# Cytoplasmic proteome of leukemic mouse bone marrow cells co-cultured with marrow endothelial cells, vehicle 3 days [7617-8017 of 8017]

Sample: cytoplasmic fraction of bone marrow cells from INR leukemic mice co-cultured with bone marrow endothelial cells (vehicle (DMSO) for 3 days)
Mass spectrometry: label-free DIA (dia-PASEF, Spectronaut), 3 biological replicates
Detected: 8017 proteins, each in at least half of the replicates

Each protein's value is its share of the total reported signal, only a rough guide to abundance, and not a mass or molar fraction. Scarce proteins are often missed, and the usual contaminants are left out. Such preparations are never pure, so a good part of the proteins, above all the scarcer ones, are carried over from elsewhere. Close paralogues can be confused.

Rpusd3 – Mitochondrial mRNA pseudouridine synthase Rpusd3 | 1.1 ppm
Mest – Mesoderm-specific transcript protein | 1.1 ppm
Timm23 – Mitochondrial import inner membrane translocase subunit Tim23 | 1.1 ppm
Abhd6 – Monoacylglycerol lipase ABHD6 | 1.1 ppm
Cercam – Inactive glycosyltransferase 25 family member 3 | 1.1 ppm
Zmym3 – Zinc finger MYM-type protein 3 | 1.1 ppm
Mrpl47 – Large ribosomal subunit protein uL29m | 1.1 ppm
Dgke – Diacylglycerol kinase epsilon | 1.1 ppm
Cpap – Centrosomal P4.1-associated protein | 1.1 ppm
Stag3 – Cohesin subunit SA-3 | 1.1 ppm
Arhgef5 – Rho guanine nucleotide exchange factor 5 | 1.1 ppm
Trmu – Mitochondrial tRNA-specific 2-thiouridylase 1 | 1.1 ppm
Mtrf1l – Peptide chain release factor 1-like, mitochondrial | 1.1 ppm
Cd177 – CD177 antigen | 1.1 ppm, found in 2 of 3
Mfn2 – Mitofusin-2 | 1.1 ppm, found in 2 of 3
Cd72 – B-cell differentiation antigen CD72 | 1.1 ppm
Brwd3 – Bromodomain and WD repeat-containing protein 3 | 1.1 ppm
Tmc8 – Transmembrane channel-like protein 8 | 1.1 ppm
Znf385a – Zinc finger protein 385A | 1.1 ppm
Slc27a1 – Long-chain fatty acid transport protein 1 | 1.1 ppm
Hbp1 – HMG box-containing protein 1 | 1 ppm
Tmtc3 – Protein O-mannosyl-transferase TMTC3 | 1 ppm
Msantd4 – Myb/SANT-like DNA-binding domain-containing protein 4 | 1 ppm
Mfsd1 – Lysosomal dipeptide transporter MFSD1 | 1 ppm
Rpusd4 – Pseudouridylate synthase RPUSD4, mitochondrial | 1 ppm
Nudt13 – NAD(P)H pyrophosphatase NUDT13, mitochondrial | 1 ppm
Alg9 – Alpha-1,2-mannosyltransferase ALG9 | 1 ppm, found in 2 of 3
Dbt – Lipoamide acyltransferase component of branched-chain alpha-keto acid dehydrogenase complex, mitochondrial | 1 ppm
Ptprk – Receptor-type tyrosine-protein phosphatase kappa | 1 ppm
Pxdn – Peroxidasin homolog | 1 ppm
Lpl – Lipoprotein lipase | 1 ppm
Trim2 – Tripartite motif-containing protein 2 | 1 ppm
Cep104 – Centrosomal protein of 104 kDa | 1 ppm
Espnl – Espin-like protein | 1 ppm
Q8BGC1 – UPF0489 protein C5orf22 homolog | 1 ppm
Nostrin – Nostrin | 1 ppm
Adam9 – Disintegrin and metalloproteinase domain-containing protein 9 | 1 ppm
Lrp12 – Low-density lipoprotein receptor-related protein 12 | 1 ppm
Snx25 – Sorting nexin-25 | 1 ppm
Lrp6 – Low-density lipoprotein receptor-related protein 6 | 1 ppm
Mgrn1 – E3 ubiquitin-protein ligase MGRN1 | 1 ppm
Serpini1 – Neuroserpin | 1 ppm, found in 2 of 3
Ugt1a6 – UDP-glucuronosyltransferase 1A6 | 1 ppm
P3h4 – Endoplasmic reticulum protein SC65 | 1 ppm
D1Pas1 – Putative ATP-dependent RNA helicase Pl10 | 1 ppm
Gsap – Gamma-secretase-activating protein | 1 ppm, found in 2 of 3
Rbm48 – RNA-binding protein 48 | 1 ppm
Pdp2 – [Pyruvate dehydrogenase [acetyl-transferring]]-phosphatase 2, mitochondrial | 1 ppm
Bcorl1 – BCL-6 corepressor-like protein 1 | 1 ppm
Slc33a1 – Acetyl-coenzyme A transporter 1 | 1 ppm
Syn3 – Synapsin-3 | 0.99 ppm
Ltb4r – Leukotriene B4 receptor 1 | 0.99 ppm
Coq7 – NADPH-dependent 3-demethoxyubiquinone 3-hydroxylase, mitochondrial | 0.99 ppm
Rfxap – Regulatory factor X-associated protein | 0.99 ppm
Serinc1 – Serine incorporator 1 | 0.99 ppm
Eral1 – GTPase Era, mitochondrial | 0.99 ppm
Aars2 – Alanine--tRNA ligase, mitochondrial | 0.98 ppm
Timm22 – Mitochondrial import inner membrane translocase subunit Tim22 | 0.98 ppm
Lama4 – Laminin subunit alpha-4 | 0.98 ppm
Kif24 – Kinesin-like protein KIF24 | 0.98 ppm
Ppif – Peptidyl-prolyl cis-trans isomerase F, mitochondrial | 0.97 ppm
Slc30a1 – Proton-coupled zinc antiporter SLC30A1 | 0.97 ppm
Scmh1 – Polycomb protein SCMH1 | 0.97 ppm
Frmd4b – FERM domain-containing protein 4B | 0.97 ppm, found in 2 of 3
Q8K207 – Uncharacterized protein C1orf21 homolog | 0.96 ppm, found in 2 of 3
Kiaa0319l – Dyslexia-associated protein KIAA0319-like protein | 0.96 ppm
Cdc25b – M-phase inducer phosphatase 2 | 0.96 ppm
Gcnt1 – Beta-1,3-galactosyl-O-glycosyl-glycoprotein beta-1,6-N-acetylglucosaminyltransferase | 0.96 ppm
Qrsl1 – Glutamyl-tRNA(Gln) amidotransferase subunit A, mitochondrial | 0.96 ppm
Arid5a – AT-rich interactive domain-containing protein 5A | 0.96 ppm
Znf280d – Zinc finger protein 280D | 0.96 ppm
Pomgnt2 – Protein O-linked-mannose beta-1,4-N-acetylglucosaminyltransferase 2 | 0.96 ppm
Pxdc1 – PX domain-containing protein 1 | 0.96 ppm
Gnptg – N-acetylglucosamine-1-phosphotransferase subunit gamma | 0.95 ppm
Fam199x – Protein FAM199X | 0.95 ppm
Tnks – Poly [ADP-ribose] polymerase tankyrase-1 | 0.95 ppm
E2f1 – Transcription factor E2F1 | 0.95 ppm
Nphp4 – Nephrocystin-4 | 0.95 ppm
Gpat4 – Glycerol-3-phosphate acyltransferase 4 | 0.94 ppm
Lcorl – Ligand-dependent nuclear receptor corepressor-like protein | 0.94 ppm
Clcn4 – H(+)/Cl(-) exchange transporter 4 | 0.94 ppm
Serpine1 – Plasminogen activator inhibitor 1 | 0.94 ppm
Tmem115 – Transmembrane protein 115 | 0.94 ppm
Tmc6 – Transmembrane channel-like protein 6 | 0.94 ppm
Clk4 – Dual specificity protein kinase CLK4 | 0.94 ppm
Mplkip – M-phase-specific PLK1-interacting protein | 0.94 ppm
L1cam – Neural cell adhesion molecule L1 | 0.94 ppm
Fnip2 – Folliculin-interacting protein 2 | 0.94 ppm
Rcan3 – Calcipressin-3 | 0.93 ppm
Ptpro – Receptor-type tyrosine-protein phosphatase O | 0.93 ppm
Plpp1 – Phospholipid phosphatase 1 | 0.93 ppm
Kctd13 – BTB/POZ domain-containing adapter for CUL3-mediated RhoA degradation protein 1 | 0.93 ppm
Ccdc127 – Coiled-coil domain-containing protein 127 | 0.93 ppm
Neurl2 – Neuralized-like protein 2 | 0.93 ppm
Fsd1l – FSD1-like protein | 0.93 ppm
Kmt2e – Inactive histone-lysine N-methyltransferase 2E | 0.93 ppm
Stk11ip – Serine/threonine-protein kinase 11-interacting protein | 0.93 ppm
Atxn7l3 – Ataxin-7-like protein 3 | 0.92 ppm
Cox20 – Cytochrome c oxidase assembly protein COX20, mitochondrial | 0.92 ppm, found in 2 of 3
Slc35e1 – Solute carrier family 35 member E1 | 0.92 ppm
Ndufaf6 – NADH dehydrogenase (ubiquinone) complex I, assembly factor 6 | 0.92 ppm, found in 2 of 3
Kifc3 – Kinesin-like protein KIFC3 | 0.91 ppm
Fmo2 – Dimethylaniline monooxygenase [N-oxide-forming] 2 | 0.91 ppm
Lrp10 – Low-density lipoprotein receptor-related protein 10 | 0.91 ppm
Dsp – Desmoplakin | 0.91 ppm
Alkbh7 – Alpha-ketoglutarate-dependent dioxygenase alkB homolog 7, mitochondrial | 0.9 ppm
Mrps10 – Small ribosomal subunit protein uS10m | 0.9 ppm
Rhot2 – Mitochondrial Rho GTPase 2 | 0.9 ppm, found in 2 of 3
Tlr7 – Toll-like receptor 7 | 0.9 ppm
Smyd4 – Protein-lysine N-methyltransferase SMYD4 | 0.9 ppm
Tlr13 – Toll-like receptor 13 | 0.9 ppm, found in 2 of 3
Stard3 – StAR-related lipid transfer protein 3 | 0.9 ppm
Pick1 – PRKCA-binding protein | 0.9 ppm
Nod2 – Nucleotide-binding oligomerization domain-containing protein 2 | 0.89 ppm
Retsat – All-trans-retinol 13,14-reductase | 0.89 ppm
Ttbk2 – Tau-tubulin kinase 2 | 0.89 ppm
Fcgr1 – High affinity immunoglobulin gamma Fc receptor I | 0.89 ppm, found in 2 of 3
Txndc15 – Thioredoxin domain-containing protein 15 | 0.88 ppm
Nrp2 – Neuropilin-2 | 0.88 ppm
Mrpl2 – Large ribosomal subunit protein uL2m | 0.88 ppm
Vezt – Vezatin | 0.88 ppm
Pkp2 – Plakophilin-2 | 0.88 ppm
Yes1 – Tyrosine-protein kinase Yes | 0.88 ppm
Q149G0 – UPF0561 protein C2orf68 homolog | 0.88 ppm
Dedd – Death effector domain-containing protein | 0.88 ppm
Ndufv3 – NADH dehydrogenase [ubiquinone] flavoprotein 3, mitochondrial | 0.87 ppm
Depdc1a – DEP domain-containing protein 1A | 0.87 ppm
Rbm12b1 – RNA-binding protein 12B-A | 0.87 ppm
Pkp4 – Plakophilin-4 | 0.87 ppm
Slfn1 – Schlafen family member 1 | 0.86 ppm
Ears2 – Nondiscriminating glutamyl-tRNA synthetase EARS2, mitochondrial | 0.86 ppm
Mbd4 – Methyl-CpG-binding domain protein 4 | 0.86 ppm
Hfe – Hereditary hemochromatosis protein homolog | 0.86 ppm
Dcun1d3 – DCN1-like protein 3 | 0.85 ppm
Ccdc167 – Coiled-coil domain-containing protein 167 | 0.85 ppm, found in 2 of 3
Kdelr2 – ER lumen protein-retaining receptor 2 | 0.85 ppm
Skil – Ski-like protein | 0.85 ppm
Tlr9 – Toll-like receptor 9 | 0.85 ppm
Atp11a – Phospholipid-transporting ATPase IH | 0.85 ppm
Cdk14 – Cyclin-dependent kinase 14 | 0.84 ppm, found in 2 of 3
Fbxl4 – F-box/LRR-repeat protein 4 | 0.84 ppm
Cerk – Ceramide kinase | 0.84 ppm
Pced1b – PC-esterase domain-containing protein 1B | 0.84 ppm
Psd3 – PH and SEC7 domain-containing protein 3 | 0.84 ppm
Timm17b – Mitochondrial import inner membrane translocase subunit Tim17-B | 0.84 ppm, found in 2 of 3
Klf3 – Krueppel-like factor 3 | 0.83 ppm
Tmem256 – Transmembrane protein 256 | 0.83 ppm, found in 2 of 3
Tysnd1 – Peroxisomal leader peptide-processing protease | 0.83 ppm
Kansl1l – KAT8 regulatory NSL complex subunit 1-like protein | 0.82 ppm
Ncoa4 – Nuclear receptor coactivator 4 | 0.82 ppm
Zmat1 – Zinc finger matrin-type protein 1 | 0.82 ppm
Met – Hepatocyte growth factor receptor | 0.82 ppm
Sema6b – Semaphorin-6B | 0.81 ppm
Stx2 – Syntaxin-2 | 0.81 ppm, found in 2 of 3
Snapc3 – snRNA-activating protein complex subunit 3 | 0.81 ppm
Rapgef4 – Rap guanine nucleotide exchange factor 4 | 0.81 ppm
Gtpbp10 – GTP-binding protein 10 | 0.8 ppm
Lrrc8d – Volume-regulated anion channel subunit LRRC8D | 0.8 ppm
Prelid3b – PRELI domain containing protein 3B | 0.8 ppm
Gab3 – GRB2-associated-binding protein 3 | 0.8 ppm
Maml1 – Mastermind-like protein 1 | 0.8 ppm
Notch4 – Neurogenic locus notch homolog protein 4 | 0.8 ppm
Fmn1 – Formin-1 | 0.79 ppm
Tfb1m – Dimethyladenosine transferase 1, mitochondrial | 0.79 ppm
Vill – Villin-like protein | 0.79 ppm
Lrrc1 – Leucine-rich repeat-containing protein 1 | 0.79 ppm
Tcp11l1 – T-complex protein 11-like protein 1 | 0.79 ppm
Prxl2a – Peroxiredoxin-like 2A | 0.79 ppm, found in 2 of 3
Gprasp1 – G-protein coupled receptor-associated sorting protein 1 | 0.79 ppm
Kdm7a – Lysine-specific demethylase 7A | 0.79 ppm
Fastkd5 – FAST kinase domain-containing protein 5, mitochondrial | 0.78 ppm
Brwd1 – Bromodomain and WD repeat-containing protein 1 | 0.78 ppm
Smpd4 – Sphingomyelin phosphodiesterase 4 | 0.78 ppm
B4galt5 – Beta-1,4-galactosyltransferase 5 | 0.78 ppm, found in 2 of 3
Polrmt – DNA-directed RNA polymerase, mitochondrial | 0.78 ppm
Nfrkb – Nuclear factor related to kappa-B-binding protein | 0.78 ppm
Pecr – Peroxisomal trans-2-enoyl-CoA reductase | 0.77 ppm, found in 2 of 3
Setd5 – Histone-lysine N-methyltransferase SETD5 | 0.77 ppm
Aasdh – Beta-alanine-activating enzyme | 0.77 ppm
Alg1 – Chitobiosyldiphosphodolichol beta-mannosyltransferase | 0.77 ppm
Zhx3 – Zinc fingers and homeoboxes protein 3 | 0.77 ppm
Frat1 – Proto-oncogene FRAT1 | 0.77 ppm
Hpgds – Hematopoietic prostaglandin D synthase | 0.77 ppm
Gxylt1 – Glucoside xylosyltransferase 1 | 0.77 ppm
Ercc8 – DNA excision repair protein ERCC-8 | 0.76 ppm
Cox16 – Cytochrome c oxidase assembly protein COX16 homolog, mitochondrial | 0.76 ppm
Tmem175 – Endosomal/lysosomal proton channel TMEM175 | 0.76 ppm
Osbpl10 – Oxysterol-binding protein-related protein 10 | 0.75 ppm
Heg1 – Protein HEG homolog 1 | 0.75 ppm
Mrpl57 – Large ribosomal subunit protein mL63 | 0.75 ppm
Fbxo11 – F-box only protein 11 | 0.75 ppm
Ccdc88a – Girdin | 0.75 ppm
Klhl28 – Kelch-like protein 28 | 0.75 ppm
Pdpn – Podoplanin | 0.74 ppm, found in 2 of 3
Ndufb4 – NADH dehydrogenase [ubiquinone] 1 beta subcomplex subunit 4 | 0.74 ppm
Fastk – Fas-activated serine/threonine kinase | 0.74 ppm
Exd2 – Exonuclease 3'-5' domain-containing protein 2 | 0.74 ppm
Plscr4 – Phospholipid scramblase 4 | 0.74 ppm
Pirb – Paired immunoglobulin-like receptor B | 0.73 ppm
Rbm45 – RNA-binding protein 45 | 0.73 ppm
Epc1 – Enhancer of polycomb homolog 1 | 0.72 ppm
Rmdn3 – Regulator of microtubule dynamics protein 3 | 0.72 ppm, found in 2 of 3
Trim59 – Tripartite motif-containing protein 59 | 0.72 ppm
Atp13a2 – Polyamine-transporting ATPase 13A2 | 0.72 ppm
Crip1 – Cysteine-rich protein 1 | 0.72 ppm
Znf513 – Zinc finger protein 513 | 0.72 ppm
Cop1 – E3 ubiquitin-protein ligase COP1 | 0.71 ppm
Cfp – Properdin | 0.71 ppm
Hpx – Hemopexin | 0.71 ppm
Mthfd2l – Bifunctional methylenetetrahydrofolate dehydrogenase/cyclohydrolase 2, mitochondrial | 0.71 ppm
Tapt1 – Transmembrane anterior posterior transformation protein 1 | 0.7 ppm
Rasgrf2 – Ras-specific guanine nucleotide-releasing factor 2 | 0.7 ppm
Pusl1 – tRNA pseudouridine synthase-like 1 | 0.7 ppm
Cep120 – Centrosomal protein of 120 kDa | 0.69 ppm
Slc9a1 – Sodium/hydrogen exchanger 1 | 0.69 ppm
Mybl2 – Myb-related protein B | 0.69 ppm
Klf4 – Krueppel-like factor 4 | 0.69 ppm
Rspry1 – RING finger and SPRY domain-containing protein 1 | 0.68 ppm
Slc30a9 – Proton-coupled zinc antiporter SLC30A9, mitochondrial | 0.68 ppm, found in 2 of 3
Arf3 – ADP-ribosylation factor 3 | 0.68 ppm
Kmt2b – Histone-lysine N-methyltransferase 2B | 0.67 ppm
Entr1 – Endosome-associated-trafficking regulator 1 | 0.67 ppm
Dgat1 – Diacylglycerol O-acyltransferase 1 | 0.66 ppm
Rara – Retinoic acid receptor alpha | 0.66 ppm
Snx32 – Sorting nexin-32 | 0.66 ppm
Dpagt1 – UDP-N-acetylglucosamine--dolichyl-phosphate N-acetylglucosaminephosphotransferase | 0.66 ppm
Lcn2 – Neutrophil gelatinase-associated lipocalin | 0.66 ppm, found in 2 of 3
Dnaaf9 – Dynein axonemal assembly factor 9 | 0.65 ppm
Cpt1c – Palmitoyl thioesterase CPT1C | 0.65 ppm
Gimap8 – GTPase IMAP family member 8 | 0.65 ppm
Rit1 – GTP-binding protein Rit1 | 0.65 ppm
Plxna2 – Plexin-A2 | 0.65 ppm
Mdm2 – E3 ubiquitin-protein ligase Mdm2 | 0.65 ppm
Rdh10 – Retinol dehydrogenase 10 | 0.64 ppm, found in 2 of 3
Dpep2 – Dipeptidase 2 | 0.64 ppm
Samd4a – Protein Smaug homolog 1 | 0.64 ppm
Usp21 – Ubiquitin carboxyl-terminal hydrolase 21 | 0.64 ppm
Sfxn2 – Sideroflexin-2 | 0.64 ppm, found in 2 of 3
Lmbrd2 – G-protein coupled receptor-associated protein LMBRD2 | 0.63 ppm
Pign – GPI ethanolamine phosphate transferase 1 | 0.63 ppm
Entpd4 – Ectonucleoside triphosphate diphosphohydrolase 4 | 0.63 ppm
Stard9 – StAR-related lipid transfer protein 9 | 0.63 ppm
C3 – Complement C3 | 0.62 ppm
Pid1 – PTB-containing, cubilin and LRP1-interacting protein | 0.62 ppm
Foxn3 – Forkhead box protein N3 | 0.62 ppm
Pgap1 – GPI inositol-deacylase | 0.62 ppm
Spire1 – Protein spire homolog 1 | 0.62 ppm
Fosl1 – Fos-related antigen 1 | 0.61 ppm, found in 2 of 3
Trak1 – Trafficking kinesin-binding protein 1 | 0.61 ppm
Gstk1 – Glutathione S-transferase kappa 1 | 0.61 ppm
Tuba1c – Tubulin alpha-1C chain | 0.61 ppm
Cox7a1 – Cytochrome c oxidase subunit 7A1, mitochondrial | 0.61 ppm, found in 2 of 3
Hebp1 – Heme-binding protein 1 | 0.61 ppm
Igfbp5 – Insulin-like growth factor-binding protein 5 | 0.6 ppm
Klhl17 – Kelch-like protein 17 | 0.6 ppm
Dyrk2 – Dual specificity tyrosine-phosphorylation-regulated kinase 2 | 0.6 ppm
Cd300ld3 – CMRF35-like molecule 3 | 0.6 ppm, found in 2 of 3
Sema3f – Semaphorin-3F | 0.6 ppm
Gzf1 – GDNF-inducible zinc finger protein 1 | 0.6 ppm
Ddx28 – Probable ATP-dependent RNA helicase DDX28 | 0.6 ppm
Med19 – Mediator of RNA polymerase II transcription subunit 19 | 0.6 ppm
Epb41l5 – Band 4.1-like protein 5 | 0.59 ppm
Bdp1 – Transcription factor TFIIIB component B'' homolog | 0.59 ppm
Alg3 – Dol-P-Man:Man(5)GlcNAc(2)-PP-Dol alpha-1,3-mannosyltransferase | 0.59 ppm, found in 2 of 3
Bbs1 – BBSome complex member BBS1 | 0.58 ppm
Ly9 – T-lymphocyte surface antigen Ly-9 | 0.58 ppm
Coq3 – Ubiquinone biosynthesis O-methyltransferase, mitochondrial | 0.58 ppm
Mrc1 – Macrophage mannose receptor 1 | 0.58 ppm
Sgsm2 – Small G protein signaling modulator 2 | 0.58 ppm
C1qb – Complement C1q subcomponent subunit B | 0.58 ppm, found in 2 of 3
Ccnq – Cyclin-Q | 0.58 ppm
Angptl2 – Angiopoietin-related protein 2 | 0.57 ppm
Spred1 – Sprouty-related, EVH1 domain-containing protein 1 | 0.57 ppm
Sdr39u1 – Epimerase family protein SDR39U1 | 0.57 ppm
Gtpbp6 – Putative GTP-binding protein 6 | 0.57 ppm
Ttyh2 – Protein tweety homolog 2 | 0.57 ppm
Cep164 – Centrosomal protein of 164 kDa | 0.57 ppm
Pcnx3 – Pecanex-like protein 3 | 0.57 ppm
Gpatch3 – G patch domain-containing protein 3 | 0.56 ppm
Alcam – CD166 antigen | 0.56 ppm
Slc25a30 – Kidney mitochondrial carrier protein 1 | 0.56 ppm
Znf410 – Zinc finger protein 410 | 0.56 ppm
Armcx5 – Armadillo repeat-containing X-linked protein 5 | 0.56 ppm
Camlg – Guided entry of tail-anchored proteins factor CAMLG | 0.55 ppm
Adcy7 – Adenylate cyclase type 7 | 0.55 ppm
Eeig1 – Early estrogen-induced gene 1 protein | 0.54 ppm
Zfp292 – Zinc finger protein 292 | 0.54 ppm
Rassf8 – Ras association domain-containing protein 8 | 0.54 ppm
Pptc7 – Protein phosphatase PTC7 homolog | 0.54 ppm, found in 2 of 3
C2cd2 – C2 domain-containing protein 2 | 0.54 ppm
Calhm2 – Calcium homeostasis modulator protein 2 | 0.54 ppm
Rchy1 – RING finger and CHY zinc finger domain-containing protein 1 | 0.53 ppm
Ptgs1 – Prostaglandin G/H synthase 1 | 0.53 ppm
Bcl2l11 – Bcl-2-like protein 11 | 0.53 ppm
Ell2 – RNA polymerase II elongation factor ELL2 | 0.53 ppm
Rbm4b – RNA-binding protein 4B | 0.53 ppm
Mterf2 – Transcription termination factor 2, mitochondrial | 0.52 ppm, found in 2 of 3
Trpm7 – Transient receptor potential cation channel subfamily M member 7 | 0.52 ppm
C1qc – Complement C1q subcomponent subunit C | 0.52 ppm, found in 2 of 3
Mfsd5 – Molybdate-anion transporter | 0.52 ppm, found in 2 of 3
Socs3 – Suppressor of cytokine signaling 3 | 0.52 ppm, found in 2 of 3
Ofd1 – Centriole and centriolar satellite protein OFD1 | 0.51 ppm
Mex3b – RNA-binding protein MEX3B | 0.51 ppm
C1rl – Complement C1r subcomponent-like protein | 0.51 ppm
Invs – Inversin | 0.51 ppm
Plekhm3 – Pleckstrin homology domain-containing family M member 3 | 0.51 ppm, found in 2 of 3
Epha2 – Ephrin type-A receptor 2 | 0.5 ppm
St6galnac4 – Alpha-N-acetyl-neuraminyl-2,3-beta-galactosyl-1,3-N-acetyl-galactosaminide alpha-2,6-sialyltransferase | 0.5 ppm
Acp5 – Tartrate-resistant acid phosphatase type 5 | 0.5 ppm, found in 2 of 3
Dnajb14 – DnaJ homolog subfamily B member 14 | 0.5 ppm, found in 2 of 3
Nsd1 – Histone-lysine N-methyltransferase, H3 lysine-36 specific | 0.49 ppm
Avpi1 – Arginine vasopressin-induced protein 1 | 0.49 ppm
Znf280c – Zinc finger protein 280C | 0.49 ppm
Erbb3 – Receptor tyrosine-protein kinase erbB-3 | 0.48 ppm
Lair1 – Leukocyte-associated immunoglobulin-like receptor 1 | 0.47 ppm, found in 2 of 3
Meis2 – Homeobox protein Meis2 | 0.47 ppm
Fbxw7 – F-box/WD repeat-containing protein 7 | 0.47 ppm
Tmem106c – Transmembrane protein 106C | 0.47 ppm
Pom121 – Nuclear envelope pore membrane protein POM 121 | 0.47 ppm
Rtp3 – Receptor-transporting protein 3 | 0.46 ppm
Tnfsf9 – Tumor necrosis factor ligand superfamily member 9 | 0.46 ppm
Spp1 – Osteopontin | 0.46 ppm, found in 2 of 3
Pprc1 – Peroxisome proliferator-activated receptor gamma coactivator-related protein 1 | 0.45 ppm
Unc93b1 – Protein unc-93 homolog B1 | 0.45 ppm
Krcc1 – Lysine-rich coiled-coil protein 1 | 0.44 ppm
Ppm1d – Protein phosphatase 1D | 0.44 ppm
Rusc2 – AP-4 complex accessory subunit RUSC2 | 0.44 ppm
Hdac9 – Histone deacetylase 9 | 0.44 ppm
Tgoln1 – Trans-Golgi network integral membrane protein 1 | 0.43 ppm
Bfar – Bifunctional apoptosis regulator | 0.43 ppm, found in 2 of 3
Mtnd4 – NADH-ubiquinone oxidoreductase chain 4 | 0.43 ppm
Edem2 – ER degradation-enhancing alpha-mannosidase-like protein 2 | 0.42 ppm
Cd200r5 – Cell surface glycoprotein CD200 receptor 5 | 0.42 ppm, found in 2 of 3
Zeb1 – Zinc finger E-box-binding homeobox 1 | 0.41 ppm
Sh3bp4 – SH3 domain-binding protein 4 | 0.41 ppm, found in 2 of 3
Scai – Protein SCAI | 0.41 ppm
Ralgds – Ral guanine nucleotide dissociation stimulator | 0.41 ppm
Rtkn – Rhotekin | 0.41 ppm
Tmem260 – Protein O-mannosyl-transferase TMEM260 | 0.4 ppm, found in 2 of 3
Glcci1 – Glucocorticoid-induced transcript 1 protein | 0.4 ppm, found in 2 of 3
Spred2 – Sprouty-related, EVH1 domain-containing protein 2 | 0.4 ppm
Tmem176a – Transmembrane protein 176A | 0.4 ppm
Ak5 – Adenylate kinase isoenzyme 5 | 0.39 ppm
Ctcf – Transcriptional repressor CTCF | 0.38 ppm
Gtf3a – Transcription factor IIIA | 0.37 ppm, found in 2 of 3
Mpc2 – Mitochondrial pyruvate carrier 2 | 0.37 ppm
Senp2 – Sentrin-specific protease 2 | 0.36 ppm, found in 2 of 3
Slc22a4 – Solute carrier family 22 member 4 | 0.36 ppm
Ttc17 – Tetratricopeptide repeat protein 17 | 0.36 ppm, found in 2 of 3
Nabp1 – SOSS complex subunit B2 | 0.35 ppm
Olfml2a – Olfactomedin-like protein 2A | 0.35 ppm
Ndufaf1 – Complex I intermediate-associated protein 30, mitochondrial | 0.34 ppm, found in 2 of 3
Eif2ak1 – Eukaryotic translation initiation factor 2-alpha kinase 1 | 0.34 ppm
Ccdc91 – Coiled-coil domain-containing protein 91 | 0.34 ppm
Skt – Sickle tail protein | 0.34 ppm
Ift74 – Intraflagellar transport protein 74 homolog | 0.33 ppm
Pde8a – High affinity cAMP-specific and IBMX-insensitive 3',5'-cyclic phosphodiesterase 8A | 0.33 ppm, found in 2 of 3
Fgr – Tyrosine-protein kinase Fgr | 0.33 ppm
Ablim2 – Actin-binding LIM protein 2 | 0.32 ppm
Clec4e – C-type lectin domain family 4 member E | 0.31 ppm
Hdc – Histidine decarboxylase | 0.31 ppm, found in 2 of 3
Flrt2 – Leucine-rich repeat transmembrane protein FLRT2 | 0.3 ppm, found in 2 of 3
Q3UJC8 – Uncharacterized protein C5orf34 homolog | 0.29 ppm
Reck – Reversion-inducing cysteine-rich protein with Kazal motifs | 0.29 ppm
Rilp – Rab-interacting lysosomal protein | 0.29 ppm, found in 2 of 3
Atxn7 – Ataxin-7 | 0.29 ppm
Sox4 – Transcription factor SOX-4 | 0.28 ppm
Cnnm4 – Metal transporter CNNM4 | 0.28 ppm
Amotl2 – Angiomotin-like protein 2 | 0.27 ppm, found in 2 of 3
Cyp4f3 – Cytochrome P450 4F3 | 0.27 ppm
Gtf2ird2 – General transcription factor II-I repeat domain-containing protein 2 | 0.27 ppm
Slc35a2 – UDP-galactose translocator | 0.26 ppm
Adcy9 – Adenylate cyclase type 9 | 0.26 ppm
Myo19 – Unconventional myosin-XIX | 0.25 ppm
Tmem129 – E3 ubiquitin-protein ligase TM129 | 0.25 ppm, found in 2 of 3
Fam171a2 – Protein FAM171A2 | 0.25 ppm
Prex2 – Phosphatidylinositol 3,4,5-trisphosphate-dependent Rac exchanger 2 protein | 0.24 ppm
Cracr2b – EF-hand calcium-binding domain-containing protein 4A | 0.24 ppm
Ncam1 – Neural cell adhesion molecule 1 | 0.24 ppm, found in 2 of 3
Cd37 – Leukocyte antigen CD37 | 0.24 ppm
Mxra7 – Matrix-remodeling-associated protein 7 | 0.23 ppm
Gas2 – Growth arrest-specific protein 2 | 0.23 ppm
Rufy4 – RUN and FYVE domain-containing protein 4 | 0.23 ppm
Ccnf – Cyclin-F | 0.23 ppm
Nfam1 – NFAT activation molecule 1 | 0.23 ppm, found in 2 of 3
Camta2 – Calmodulin-binding transcription activator 2 | 0.22 ppm, found in 2 of 3
Adck5 – Uncharacterized aarF domain-containing protein kinase 5 | 0.22 ppm
Sprtn – DNA-dependent metalloprotease SPRTN | 0.22 ppm
Sirt3 – NAD-dependent protein deacetylase sirtuin-3 | 0.2 ppm
Kirrel1 – Kin of IRRE-like protein 1 | 0.2 ppm
Relt – Tumor necrosis factor receptor superfamily member 19L | 0.19 ppm, found in 2 of 3
Ophn1 – Oligophrenin-1 | 0.19 ppm, found in 2 of 3
Smim7 – Small integral membrane protein 7 | 0.19 ppm
Slc38a2 – Sodium-coupled neutral amino acid symporter 2 | 0.18 ppm, found in 2 of 3
Zscan21 – Zinc finger and SCAN domain-containing protein 21 | 0.17 ppm
Hmgn3 – High mobility group nucleosome-binding domain-containing protein 3 | 0.17 ppm
Plcl1 – Inactive phospholipase C-like protein 1 | 0.17 ppm, found in 2 of 3
Phyhd1 – Phytanoyl-CoA dioxygenase domain-containing protein 1 | 0.16 ppm, found in 2 of 3
Timm21 – Mitochondrial import inner membrane translocase subunit Tim21 | 0.15 ppm
Srfbp1 – Serum response factor-binding protein 1 | 0.096 ppm, found in 2 of 3
Fam174a – Membrane protein FAM174A | 0.082 ppm, found in 2 of 3